UBE2L3 – Ubiquitin-conjugating enzyme E2 L3 in Danio rerio [A2BIR3]

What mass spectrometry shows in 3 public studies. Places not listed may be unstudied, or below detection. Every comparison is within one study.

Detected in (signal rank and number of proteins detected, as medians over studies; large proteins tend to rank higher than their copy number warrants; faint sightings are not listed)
• embryo — no. 560 of 7700 (1 study)
• larva — no. 960 of 6000 (1 study)
• liver — no. 1300 of 5200 (1 study)